**PS 18:1_22:5**

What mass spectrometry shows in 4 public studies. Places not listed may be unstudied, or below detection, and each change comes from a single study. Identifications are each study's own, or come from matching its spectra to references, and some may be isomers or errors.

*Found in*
MIA PaCa-2 cells (Homo sapiens) | 1 study
RCC4 cells (Homo sapiens) | 1 study
dorsolateral prefrontal cortex (Homo sapiens) | 1 study
bone marrow-derived macrophages (Mus musculus) | 1 study

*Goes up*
LPS plus IFNγ vs untreated — bone marrow-derived macrophages from mice — 2.2-fold (n=4)